**SLC16A1 – Monocarboxylate transporter 1 in Sus scrofa**

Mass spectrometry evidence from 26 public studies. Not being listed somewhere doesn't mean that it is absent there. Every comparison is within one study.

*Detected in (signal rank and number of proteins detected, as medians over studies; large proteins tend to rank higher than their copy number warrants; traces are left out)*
cecum [no. 340 of 3500 (1 study)]
proximal colon [no. 580 of 3500 (1 study)]
pancreatic ductal organoids [no. 910 of 8300 (1 study)]
distal colon [no. 610 of 3200 (1 study)]
heart left ventricle [no. 530 of 2400 (2 studies, 380 to 670)]
liver [no. 900 of 3700 (2 studies, 570 to 1200)]
anterior pituitary cells [no. 1200 of 6400 (1 study)]
duodenum [no. 950 of 3500 (1 study)]
endometrium [no. 1200 of 5100 (1 study)]
right ventricle [no. 1200 of 5000 (1 study)]
left ventricle [no. 1200 of 5000 (1 study)]
ileum [no. 1100 of 3300 (1 study)]
glomerulus [no. 690 of 1400 (1 study)]
sperm [no. 860 of 1800 (1 study)]
sperm [no. 980 of 1700 (1 study)]
jejunum [no. 1500 of 3500 (1 study)]
left atrium [no. 1900 of 5200 (1 study)]
lung [no. 2100 of 6100 (1 study)]
kidney [no. 1600 of 3300 (1 study)]
stomach fundus [no. 1400 of 2400 (1 study)]
cerebral cortex [no. 2000 of 4600 (1 study)]
caudate nucleus [no. 2200 of 5100 (1 study)]
right atrium [no. 2200 of 5200 (1 study)]
skeletal muscle [no. 1800 of 3000 (1 study)]
granulosa cells [no. 2100 of 3700 (2 studies, 1900 to 2300)]
lung [no. 2400 of 4600 (1 study)]
pancreas [no. 3700 of 6500 (2 studies, 3400 to 4100)]

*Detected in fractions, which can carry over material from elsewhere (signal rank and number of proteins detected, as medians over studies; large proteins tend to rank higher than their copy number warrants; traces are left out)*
seminal plasma, extracellular vesicles [no. 110 of 1500 (4 studies, 39 to 390)]
gastric parietal cells, stimulation-associated vesicles [no. 390 of 2400 (1 study)]
gastric parietal cells, tubulovesicles [no. 550 of 2400 (1 study)]

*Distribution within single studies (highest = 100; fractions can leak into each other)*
proximal colon 100, distal colon 67, jejunum 36

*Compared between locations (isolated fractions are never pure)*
gastrointestinal mucus of adult pig; jejunum vs proximal colon: 2.7× lower (n=3)
heart tissue biopsies of pigs; right atrium vs right ventricle: 3× lower (n=3)